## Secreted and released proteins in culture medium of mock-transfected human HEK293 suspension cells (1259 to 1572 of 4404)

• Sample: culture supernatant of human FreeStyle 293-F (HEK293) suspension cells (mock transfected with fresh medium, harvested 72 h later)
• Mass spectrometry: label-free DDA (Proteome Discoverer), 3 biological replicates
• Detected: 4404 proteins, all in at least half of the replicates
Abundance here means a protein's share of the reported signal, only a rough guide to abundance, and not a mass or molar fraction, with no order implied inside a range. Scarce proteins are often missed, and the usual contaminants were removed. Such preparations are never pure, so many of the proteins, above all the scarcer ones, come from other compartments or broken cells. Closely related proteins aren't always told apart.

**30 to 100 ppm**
gene	accession	description	known_location
A0A096LPI6	A0A096LPI6	Utp12 domain-containing protein	
ACBD3	Q9H3P7	Golgi resident protein GCP60	Golgi and mitochondrion
ACE	A0A0A0MSN4	Angiotensin-converting enzyme	
ACO1	P21399	Cytoplasmic aconitate hydratase	cytoplasm and cytosol
ACTL6A	O96019	Actin-like protein 6A	nucleus
ADAM15	Q13444	Disintegrin and metalloproteinase domain-containing protein 15	endomembrane system and cell junction
ADD1	E7ENY0	Alpha-adducin	
ADGRG6	Q86SQ4	Adhesion G-protein coupled receptor G6	cell membrane
ADRM1	Q16186	Proteasomal ubiquitin receptor ADRM1	cytoplasm and nucleus
AHNAK	Q09666	Neuroblast differentiation-associated protein AHNAK	nucleus
AIP	O00170	AH receptor-interacting protein	cytoplasm
AK1	P00568	Adenylate kinase isoenzyme 1	cytoplasm
ALDH16A1	Q8IZ83	Aldehyde dehydrogenase family 16 member A1	
ANP32E	Q9BTT0	Acidic leucine-rich nuclear phosphoprotein 32 family member E	cytoplasm and nucleus
ANXA11	P50995	Annexin A11	cytoplasm and melanosome
AP2A2	O94973	AP-2 complex subunit alpha-2	cell membrane and membrane
APPL1	Q9UKG1	DCC-interacting protein 13-alpha	early endosome membrane and nucleus
ARL3	P36405	ADP-ribosylation factor-like protein 3	Golgi and cytoplasm
ARMT1	Q9H993	Damage-control phosphatase ARMT1	
ARPC1B	O15143	Actin-related protein 2/3 complex subunit 1B	cytoplasm and cytoskeleton
ARPC5	O15511	Actin-related protein 2/3 complex subunit 5	cytoplasm and cytoskeleton
ATP1B3	P54709	Sodium/potassium-transporting ATPase subunit beta-3	apical cell membrane and basolateral cell membrane
ATP2B4	P23634	Plasma membrane calcium-transporting ATPase 4	cell membrane and cell projection
ATP5F1A	P25705	ATP synthase F(1) complex subunit alpha, mitochondrial	mitochondrion and cell membrane
ATP5IF1	Q9UII2	ATPase inhibitor, mitochondrial	mitochondrion
ATPAF2	Q8N5M1	ATP synthase mitochondrial F1 complex assembly factor 2	mitochondrion
BAG6	A0A024RCR6	BCL2-associated athanogene 6	
BCCIP	Q9P287	BRCA2 and CDKN1A-interacting protein	nucleus and cytoplasm
BDH2	Q9BUT1	Dehydrogenase/reductase SDR family member 6	cytoplasm
C15orf38-AP3S2	A0A0A6YYH1	Arpin	
C3orf37	E7EMP6	Abasic site processing protein HMCES	
CADM1	Q9BY67	Cell adhesion molecule 1	cell membrane and synapse
CAPNS1	P04632	Calpain small subunit 1	cytoplasm and cell membrane
CDC42	P60953	Cell division control protein 42 homolog	cell membrane and cytoplasm
CDC5L	Q99459	Cell division cycle 5-like protein	nucleus and cytoplasm
CHID1	Q9BWS9	Chitinase domain-containing protein 1	secreted and lysosome
CHMP2A	O43633	Charged multivesicular body protein 2a	late endosome membrane and nucleus
CHMP5	Q9NZZ3	Charged multivesicular body protein 5	cytoplasm and cytosol
CHST12	Q9NRB3	Carbohydrate sulfotransferase 12	Golgi
CIRBP	Q14011	Cold-inducible RNA-binding protein	nucleus and nucleoplasm
CKMT1A	P12532	Creatine kinase U-type, mitochondrial	mitochondrion
CLINT1	Q14677	Clathrin interactor 1	cytoplasm and perinuclear region
CLUH	A0A494C0R8	Clustered mitochondria protein homolog	
CMBL	Q96DG6	Carboxymethylenebutenolidase homolog	cytoplasm and cytosol
CNOT1	A5YKK6	CCR4-NOT transcription complex subunit 1	cytoplasm and p-body
CNP	P09543	2',3'-cyclic-nucleotide 3'-phosphodiesterase	membrane and melanosome
COL12A1	Q99715	Collagen alpha-1(XII) chain	secreted and extracellular space
COL5A2	P05997	Collagen alpha-2(V) chain	secreted and extracellular space
COMT	P21964	Catechol O-methyltransferase	cytoplasm and cell membrane
COPS7A	Q9UBW8	COP9 signalosome complex subunit 7a	cytoplasm and nucleus
COPS7B	Q9H9Q2	COP9 signalosome complex subunit 7b	cytoplasm and nucleus
COPS8	Q99627	COP9 signalosome complex subunit 8	cytoplasm and nucleus
COPZ1	P61923	Coatomer subunit zeta-1	cytoplasm and Golgi
CORO7-PAM16	A0A0A6YYL4	Coronin	
CPNE3	O75131	Copine-3	nucleus and cytoplasm
CPSF6	F8WJN3	Cleavage and polyadenylation specificity factor subunit 6	
CPSF7	Q8N684	Cleavage and polyadenylation specificity factor subunit 7	nucleus and cytoplasm
CPT2	P23786	Carnitine O-palmitoyltransferase 2, mitochondrial	mitochondrion
CRISPLD1	Q9H336	Cysteine-rich secretory protein LCCL domain-containing 1	secreted
CRK	P46108	Adapter molecule crk	cytoplasm and cell membrane
CRKL	P46109	Crk-like protein	
CSK	P41240	Tyrosine-protein kinase CSK	cytoplasm and cell membrane
CSNK2A1	E7EU96	Casein kinase II subunit alpha	
CSTF3	Q12996	Cleavage stimulation factor subunit 3	nucleus
CTBS	Q01459	Di-N-acetylchitobiase	lysosome
CTNNBL1	Q8WYA6	Beta-catenin-like protein 1	nucleus and cytoplasm
CTSC	P53634	Dipeptidyl peptidase 1	lysosome
CTSH	P09668	Pro-cathepsin H	lysosome
CTSZ	Q9UBR2	Cathepsin Z	lysosome
DARS2	Q6PI48	Aspartate--tRNA ligase, mitochondrial	mitochondrion
DAZAP1	Q96EP5	DAZ-associated protein 1	cytoplasm and nucleus
DCUN1D1	Q96GG9	DCN1-like protein 1	nucleus and cytoplasm
DHFR	P00374	Dihydrofolate reductase	mitochondrion and cytoplasm
DLD	P09622	Dihydrolipoyl dehydrogenase, mitochondrial	mitochondrion and nucleus
DLG3	Q5JUW8	Discs, large homolog 3 (Neuroendocrine-dlg, Drosophila), isoform CRA_b	
DNAAF5	Q86Y56	Dynein axonemal assembly factor 5	cytoplasm and dynein axonemal particle
DNAJA1	P31689	DnaJ homolog subfamily A member 1	membrane and cytoplasm
DNAJA2	O60884	DnaJ homolog subfamily A member 2	membrane
DNMT1	P26358	DNA (cytosine-5)-methyltransferase 1	nucleus
DPP9	Q86TI2	Dipeptidyl peptidase 9	cytoplasm and cytosol
DPYSL5	Q9BPU6	Dihydropyrimidinase-related protein 5	cytoplasm
DSP	P15924	Desmoplakin	cell junction and desmosome
DYNLL1	P63167	Dynein light chain 1, cytoplasmic	cytoplasm and cytoskeleton
EDC4	Q6P2E9	Enhancer of mRNA-decapping protein 4	cytoplasm and p-body
EED	A0A5F9ZI63	Polycomb protein EED	
EFHD2	Q96C19	EF-hand domain-containing protein D2	membrane raft
EFL1	Q7Z2Z2	Elongation factor-like GTPase 1	
EHD1	Q9H4M9	EH domain-containing protein 1	recycling endosome membrane and early endosome membrane
EIF2AK4	H0YME5	Non-specific serine/threonine protein kinase	
EIF4G2	P78344	Eukaryotic translation initiation factor 4 gamma 2	
EIF4H	Q15056	Eukaryotic translation initiation factor 4H	cytoplasm and perinuclear region
ELP1	O95163	Elongator complex protein 1	cytoplasm and nucleus
EMILIN3	Q9NT22	EMILIN-3	secreted and extracellular space
EPB41L3	A8K968	Band 4.1-like protein 3	
ESYT2	A0A499FIX8	Extended synaptotagmin-2	
ETFB	P38117	Electron transfer flavoprotein subunit beta	mitochondrion
FAH	P16930	Fumarylacetoacetase	
FAU	P62861	Ubiquitin-like FUBI-ribosomal protein eS30 fusion protein	cytoplasm and nucleus
FBLN5	G3V4U0	Fibulin-5	
FLNC	Q14315	Filamin-C	cytoplasm and membrane
FN3KRP	Q9HA64	Ketosamine-3-kinase	
FNDC1	Q4ZHG4	Fibronectin type III domain-containing protein 1	secreted
FSTL4	Q6MZW2	Follistatin-related protein 4	secreted
FXR1	B4DXZ6	Fragile X mental retardation syndrome-related protein 1	
GAL	P22466	Galanin peptides	secreted
GALK1	P51570	Galactokinase	
GALNT16	Q8N428	Polypeptide N-acetylgalactosaminyltransferase 16	Golgi
GALNT6	Q8NCL4	Polypeptide N-acetylgalactosaminyltransferase 6	Golgi
GCLC	P48506	Glutamate--cysteine ligase catalytic subunit	
GCNT1	Q02742	Beta-1,3-galactosyl-O-glycosyl-glycoprotein beta-1,6-N-acetylglucosaminyltransferase	Golgi
GLS	O94925	Glutaminase kidney isoform, mitochondrial	mitochondrion and cytoplasm
GLUD1	P00367	Glutamate dehydrogenase 1, mitochondrial	mitochondrion and endoplasmic reticulum
GMDS	O60547	GDP-mannose 4,6 dehydratase	
GNL1	P36915	Guanine nucleotide-binding protein-like 1	
GNPNAT1	Q96EK6	Glucosamine 6-phosphate N-acetyltransferase	Golgi and endosome membrane
GORASP2	Q9H8Y8	Golgi reassembly-stacking protein 2	Golgi and endoplasmic reticulum
GPHN	Q9NQX3	Gephyrin	postsynaptic cell membrane and cell membrane
GPKOW	Q92917	G-patch domain and KOW motifs-containing protein	nucleus
GPX3	P22352	Glutathione peroxidase 3	secreted
GRIPAP1	Q4V328	GRIP1-associated protein 1	early endosome membrane and recycling endosome membrane
GSTZ1	G3V5T0	Maleylacetoacetate isomerase	
GXYLT1	Q4G148	Glucoside xylosyltransferase 1	membrane
H2AZ2	Q71UI9	Histone H2A.V	nucleus and chromosome
HADH	Q16836	Hydroxyacyl-coenzyme A dehydrogenase, mitochondrial	mitochondrion
HBS1L	Q9Y450	HBS1-like protein	cytoplasm
HDAC2	Q92769	Histone deacetylase 2	nucleus and cytoplasm
HECTD1	Q9ULT8	E3 ubiquitin-protein ligase HECTD1	
HGS	O14964	Hepatocyte growth factor-regulated tyrosine kinase substrate	cytoplasm and early endosome membrane
HIBCH	Q6NVY1	3-hydroxyisobutyryl-CoA hydrolase, mitochondrial	mitochondrion
HLA-C	P10321	HLA class I histocompatibility antigen, C alpha chain	cell membrane and endoplasmic reticulum
HMGN5	Q5JSL0	High mobility group nucleosome-binding domain-containing protein 5	
HMOX1	P09601	Heme oxygenase 1	endoplasmic reticulum
HNRNPA0	Q13151	Heterogeneous nuclear ribonucleoprotein A0	nucleus
HNRNPH3	P31942	Heterogeneous nuclear ribonucleoprotein H3	nucleus
HSPB1	P04792	Heat shock protein beta-1	cytoplasm and nucleus
IARS2	Q9NSE4	Isoleucine--tRNA ligase, mitochondrial	mitochondrion
IFT25	Q9Y547	Intraflagellar transport protein 25 homolog	cell projection and cilium
IGSF8	Q969P0	Immunoglobulin superfamily member 8	cell membrane
IL1RAP	Q9NPH3	Interleukin-1 receptor accessory protein	cell membrane and secreted
IMMT	Q16891	MICOS complex subunit MIC60	mitochondrion
IMPA1	P29218	Inositol monophosphatase 1	cytoplasm
INHBB	P09529	Inhibin beta B chain	secreted
IRF2BP2	Q7Z5L9	Interferon regulatory factor 2-binding protein 2	cytoplasm and nucleus
KIF11	P52732	Kinesin-like protein KIF11	cytoplasm and cytoskeleton
KPNA3	O00505	Importin subunit alpha-4	cytoplasm and nucleus
KRI1	A0A494C108	Protein KRI1 homolog	
KYAT3	Q6YP21	Kynurenine--oxoglutarate transaminase 3	
LAMA3	Q16787	Laminin subunit alpha-3	secreted and extracellular space
LAMA4	Q16363	Laminin subunit alpha-4	secreted and extracellular space
LANCL1	O43813	Glutathione S-transferase LANCL1	cytoplasm and cell membrane
LASP1	Q14847	LIM and SH3 domain protein 1	cytoplasm and cell cortex
LLGL1	Q15334	Lethal(2) giant larvae protein homolog 1	early endosome membrane and Golgi
LMF2	Q9BU23	Lipase maturation factor 2	endoplasmic reticulum
LONP1	K7EKE6	Lon protease homolog, mitochondrial	
LSM2	Q9Y333	U6 snRNA-associated Sm-like protein LSm2	nucleus
LSM4	V9GZ56	U6 snRNA-associated Sm-like protein LSm4	
LSM6	P62312	U6 snRNA-associated Sm-like protein LSm6	cytoplasm and nucleus
LSM8	O95777	U6 snRNA-associated Sm-like protein LSm8	nucleus
LSR	Q86X29	Lipolysis-stimulated lipoprotein receptor	cell membrane and cell junction
LYPLAL1	Q5VWZ2	Lysophospholipase-like protein 1	cytoplasm and cytosol
MAD2L1	Q13257	Mitotic spindle assembly checkpoint protein MAD2A	nucleus and chromosome
MAGED2	Q9UNF1	Melanoma-associated antigen D2	
MAN1B1	Q9UKM7	Endoplasmic reticulum mannosyl-oligosaccharide 1,2-alpha-mannosidase	endoplasmic reticulum
MANEA	Q5SRI9	Glycoprotein endo-alpha-1,2-mannosidase	Golgi
MAP1LC3B	Q9GZQ8	Microtubule-associated protein 1 light chain 3 beta	cytoplasmic vesicle and autophagosome membrane
MAP2K1	Q02750	Dual specificity mitogen-activated protein kinase kinase 1	cytoplasm and cytoskeleton
MAPK3	P27361	Mitogen-activated protein kinase 3	cytoplasm and nucleus
MCTS1	Q9ULC4	Malignant T-cell-amplified sequence 1	cytoplasm
MDC1	Q14676	Mediator of DNA damage checkpoint protein 1	nucleus and chromosome
MDN1	Q9NU22	Midasin	nucleus and nucleolus
ME2	P23368	NAD-dependent malic enzyme, mitochondrial	mitochondrion
MRE11	P49959	Double-strand break repair protein MRE11	nucleus and chromosome
MRPL17	Q9NRX2	Large ribosomal subunit protein bL17m	mitochondrion
MRTO4	Q9UKD2	mRNA turnover protein 4 homolog	nucleus and nucleolus
MSH6	P52701	DNA mismatch repair protein Msh6	nucleus and chromosome
MST4	Q8NBY1	Serine/threonine-protein kinase 26	
MTDH	Q86UE4	Protein LYRIC	endoplasmic reticulum and nucleus
MTPN	P58546	Myotrophin	cytoplasm and nucleus
MTREX	P42285	Exosome RNA helicase MTR4	nucleus and nucleoplasm
MYO18A	Q92614	Unconventional myosin-XVIIIa	Golgi and cytoplasm
MYO6	A0A0A0MRM8	Unconventional myosin-6	
NCAPD2	Q15021	Condensin complex subunit 1	nucleus and cytoplasm
NCAPH	Q15003	Condensin complex subunit 2	nucleus and cytoplasm
NCBP1	Q09161	Nuclear cap-binding protein subunit 1	nucleus and cytoplasm
NEDD8	Q15843	Ubiquitin-like protein NEDD8	nucleus
NIF3L1	Q9GZT8	NIF3-like protein 1	cytoplasm and nucleus
NLN	Q9BYT8	Neurolysin, mitochondrial	mitochondrion and cytoplasm
NOP2	P46087	28S rRNA (cytosine(4447)-C(5))-methyltransferase	nucleus and nucleolus
NOTCH3	Q9UM47	Neurogenic locus notch homolog protein 3	cell membrane and nucleus
NPLOC4	Q8TAT6	Nuclear protein localization protein 4 homolog	cytoplasm and cytosol
NPTXR	A0A1X7SBT7	Neuronal pentraxin receptor	
NQO2	Q5TD07	Ribosyldihydronicotinamide dehydrogenase [quinone]	
NRP2	O60462	Neuropilin-2	membrane and secreted
NUCB2	P80303	Nucleobindin-2	Golgi and membrane
NUP205	Q92621	Nuclear pore complex protein Nup205	nucleus and nuclear pore complex
OGA	O60502	Protein O-GlcNAcase	nucleus and cytoplasm
OSGEP	Q9NPF4	tRNA N6-adenosine threonylcarbamoyltransferase	cytoplasm and nucleus
PAAF1	Q9BRP4	Proteasomal ATPase-associated factor 1	
PAK1	Q13153	Serine/threonine-protein kinase PAK 1	cytoplasm and cell junction
PANK4	Q9NVE7	4'-phosphopantetheine phosphatase	cytoplasm
PBK	Q96KB5	Lymphokine-activated killer T-cell-originated protein kinase	
PCOLCE	Q15113	Procollagen C-endopeptidase enhancer 1	secreted
PDF	Q9HBH1	Peptide deformylase, mitochondrial	mitochondrion
PDHA1	P08559	Pyruvate dehydrogenase E1 component subunit alpha, somatic form, mitochondrial	mitochondrion
PDS5A	Q29RF7	Sister chromatid cohesion protein PDS5 homolog A	nucleus
PDXP	Q96GD0	Chronophin	cytoplasm and cytosol
PFDN5	Q99471	Prefoldin subunit 5	nucleus and cytoplasm
PGRMC1	O00264	Membrane-associated progesterone receptor component 1	microsome membrane and smooth endoplasmic reticulum membrane
PICALM	Q13492	Phosphatidylinositol-binding clathrin assembly protein	cell membrane and membrane
PIN1	Q13526	Peptidyl-prolyl cis-trans isomerase NIMA-interacting 1	nucleus and cytoplasm
PITPNA	Q00169	Phosphatidylinositol transfer protein alpha isoform	cytoplasm and nucleus
PLBD2	Q8NHP8	Putative phospholipase B-like 2	lysosome
PLD3	Q8IV08	5'-3' exonuclease PLD3	endoplasmic reticulum and lysosome
PLXNB2	O15031	Plexin-B2	cell membrane
POLA1	A6NMQ1	DNA polymerase	
POLR2B	C9J2Y9	DNA-directed RNA polymerase subunit beta	
POLR2E	P19388	DNA-directed RNA polymerases I, II, and III subunit RPABC1	nucleus and nucleolus
POLR2H	C9JLU1	DNA-directed RNA polymerases I, II, and III subunit RPABC3	
POTEI	P0CG38	POTE ankyrin domain family member I	
PPA2	Q9H2U2	Inorganic pyrophosphatase 2, mitochondrial	mitochondrion
PPID	Q08752	Peptidyl-prolyl cis-trans isomerase D	cytoplasm and nucleus
PPIF	P30405	Peptidyl-prolyl cis-trans isomerase F, mitochondrial	mitochondrion
PPP1CA	P62136	Serine/threonine-protein phosphatase PP1-alpha catalytic subunit	cytoplasm and nucleus
PPP1CB	P62140	Serine/threonine-protein phosphatase PP1-beta catalytic subunit	cytoplasm and nucleus
PPP1R12A	O14974	Protein phosphatase 1 regulatory subunit 12A	cytoplasm and cytoskeleton
PPP1R2	P41236	Protein phosphatase inhibitor 2	
PPP6C	O00743	Serine/threonine-protein phosphatase 6 catalytic subunit	mitochondrion and cytoplasm
PREB	Q9HCU5	Guanine nucleotide-exchange factor SEC12	endoplasmic reticulum and nucleus
PRKAR1A	P10644	cAMP-dependent protein kinase type I-alpha regulatory subunit	cell membrane
PRPF4	O43172	U4/U6 small nuclear ribonucleoprotein Prp4	nucleus
PSPH	C9JBI3	O-phosphoserine phosphohydrolase	
PYCR3	Q53H96	Pyrroline-5-carboxylate reductase 3	cytoplasm
PYM1	Q9BRP8	Partner of Y14 and mago	cytoplasm and nucleus
RAB14	P61106	Ras-related protein Rab-14	recycling endosome and early endosome membrane
RAB3GAP2	Q9H2M9	Rab3 GTPase-activating protein non-catalytic subunit	cytoplasm and endoplasmic reticulum
RAB6A	P20340	Ras-related protein Rab-6A	Golgi and cytoplasmic vesicle
RAD50	Q92878	DNA repair protein RAD50	nucleus and chromosome
RAP1GDS1	P52306	Rap1 GTPase-GDP dissociation stimulator 1	cytoplasm and cytosol
RBBP9	O75884	Serine hydrolase RBBP9	
RBM10	P98175	RNA-binding protein 10	nucleus
RBM26	Q5T8P6	RNA-binding protein 26	
REPIN1	Q9BWE0	DNA-binding protein REPIN1	nucleus and cytoplasm
RFX7	H0YLX2	DNA-binding protein RFX7	
RO60	P10155	RNA-binding protein RO60	cytoplasm
ROCK1	Q13464	Rho-associated protein kinase 1	cytoplasm and cytoskeleton
RPL14	P50914	Large ribosomal subunit protein eL14	cytoplasm
RPL21	P46778	Large ribosomal subunit protein eL21	cytoplasm and cytosol
RPL24	P83731	Large ribosomal subunit protein eL24	cytoplasm
RPL27A	E9PLL6	60S ribosomal protein L27a	
RPL34	P49207	Large ribosomal subunit protein eL34	cytoplasm and cytosol
RPL38	P63173	Large ribosomal subunit protein eL38	cytoplasm
RPS15	P62841	Small ribosomal subunit protein uS19	cytoplasm
RPS24	A0A2R8Y849	40S ribosomal protein S24	
RPS26	P62854	Small ribosomal subunit protein eS26	cytoplasm and cytosol
RSU1	Q15404	Ras suppressor protein 1	
RTCA	O00442	RNA 3'-terminal phosphate cyclase	nucleus and nucleoplasm
SAFB2	Q14151	Scaffold attachment factor B2	cytoplasm and nucleus
SCAMP3	O14828	Secretory carrier-associated membrane protein 3	membrane
SCG3	Q8WXD2	Secretogranin-3	cytoplasmic vesicle and secretory vesicle
SCPEP1	Q9HB40	Retinoid-inducible serine carboxypeptidase	secreted
SCRIB	A0A669KB89	Protein scribble homolog	
SCRN2	J3QL71	Secernin-2	
SEC13	P55735	Protein SEC13 homolog	cytoplasmic vesicle and copii-coated vesicle membrane
SEC23IP	Q9Y6Y8	SEC23-interacting protein	cytoplasmic vesicle and copii-coated vesicle membrane
SEMA3A	Q14563	Semaphorin-3A	secreted
SEPHS1	P49903	Selenide, water dikinase 1	cell membrane and nucleus
SKP1	P63208	S-phase kinase-associated protein 1	
SLC25A5	P05141	ADP/ATP translocase 2	mitochondrion and membrane
SLITRK5	O94991	SLIT and NTRK-like protein 5	membrane
SMAP1	Q8IYB5	Stromal membrane-associated protein 1	cell membrane
SMARCA5	O60264	SWI/SNF-related matrix-associated actin-dependent regulator of chromatin subfamily A member 5	nucleus and chromosome
SMC1A	Q14683	Structural maintenance of chromosomes protein 1A	nucleus and chromosome
SNRPF	P62306	Small nuclear ribonucleoprotein F	cytoplasm and cytosol
SNRPG	Q49AN9	Small nuclear ribonucleoprotein G	
SRP68	Q9UHB9	Signal recognition particle subunit SRP68	cytoplasm and nucleus
SRPK1	Q96SB4	SRSF protein kinase 1	cytoplasm and nucleus
SRSF10	O75494	Serine/arginine-rich splicing factor 10	nucleus and cytoplasm
SRSF9	Q13242	Serine/arginine-rich splicing factor 9	nucleus
ST3GAL1	Q11201	CMP-N-acetylneuraminate-beta-galactosamide-alpha-2,3-sialyltransferase 1	Golgi and secreted
STAU1	O95793	Double-stranded RNA-binding protein Staufen homolog 1	cytoplasm and rough endoplasmic reticulum
STK4	Q13043	Serine/threonine-protein kinase 4	cytoplasm and nucleus
STXBP1	P61764	Syntaxin-binding protein 1	cytoplasm and cytosol
TCERG1	O14776	Transcription elongation regulator 1	nucleus
TES	Q9UGI8	Testin	cytoplasm and cell junction
THBS1	P07996	Thrombospondin-1	secreted and cell surface
THRAP3	Q9Y2W1	Thyroid hormone receptor-associated protein 3	nucleus and nucleoplasm
TIA1	F8W8I6	Nucleolysin TIA-1 isoform p40	
TIGAR	Q9NQ88	Fructose-2,6-bisphosphatase TIGAR	cytoplasm and nucleus
TKFC	Q3LXA3	Triokinase/FMN cyclase	
TNIK	Q9UKE5	TRAF2 and NCK-interacting protein kinase	nucleus and cytoplasm
TOP1	P11387	DNA topoisomerase 1	nucleus and nucleolus
TOR1B	O14657	Torsin-1B	endoplasmic reticulum and nucleus
TRAPPC2L	H3BP13	Trafficking protein particle complex subunit 2-like protein	
TUBB6	Q9BUF5	Tubulin beta-6 chain	cytoplasm and cytoskeleton
TXLNA	P40222	Alpha-taxilin	
TXNL1	O43396	Thioredoxin-like protein 1	cytoplasm and nucleus
TYMS	P04818	Thymidylate synthase	nucleus and cytoplasm
UAP1	Q16222	UDP-N-acetylhexosamine pyrophosphorylase	cytoplasm and cytosol
UBA6	A0AVT1	Ubiquitin-like modifier-activating enzyme 6	
UBE2S	Q16763	Ubiquitin-conjugating enzyme E2 S	
UBE2V2	Q15819	Ubiquitin-conjugating enzyme E2 variant 2	
UCHL5	Q9Y5K5	Ubiquitin carboxyl-terminal hydrolase isozyme L5	cytoplasm and nucleus
UFC1	Q9Y3C8	Ubiquitin-fold modifier-conjugating enzyme 1	
UGDH	O60701	UDP-glucose 6-dehydrogenase	
USP10	Q14694	Ubiquitin carboxyl-terminal hydrolase 10	cytoplasm and nucleus
VAPA	Q9P0L0	Vesicle-associated membrane protein-associated protein A	endoplasmic reticulum and cell membrane
VDAC1	P21796	Non-selective voltage-gated ion channel VDAC1	mitochondrion and cell membrane
WBP11	Q9Y2W2	WW domain-binding protein 11	nucleus and cytoplasm
WNK1	F5GWT4	Non-specific serine/threonine protein kinase	
XRN2	Q9H0D6	5'-3' exoribonuclease 2	nucleus and nucleolus
YKT6	O15498	Synaptobrevin homolog YKT6	cytoplasm and cytosol
ZC3HAV1	Q7Z2W4	Zinc finger CCCH-type antiviral protein 1	cytoplasm and nucleus
ZPR1	O75312	Zinc finger protein ZPR1	nucleus and nucleolus
ZRANB2	O95218	Zinc finger Ran-binding domain-containing protein 2	nucleus